Pseudomonas aeruginosa orfM, Putative NAD dependent epimerase/dehydratase [A0A0H2ZC92]

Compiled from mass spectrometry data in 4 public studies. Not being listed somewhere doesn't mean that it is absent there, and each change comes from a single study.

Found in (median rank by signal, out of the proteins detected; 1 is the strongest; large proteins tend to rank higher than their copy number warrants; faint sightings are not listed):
cultured cells | #1400 of 2400 (4 studies, 470 to 2300)
pellicle biofilm | #1300 of 1800 (1 study)

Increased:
nutrient-replete growth vs 48 h nitrogen starvation [Pseudomonas aeruginosa UCBPP-PA14 cells in MOPS minimal medium]: 10× (n=4)

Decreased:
24 h carbon starvation (after nitrogen starvation) vs 48 h nitrogen starvation [Pseudomonas aeruginosa UCBPP-PA14 cells in MOPS minimal medium]: 3.6× (n=4)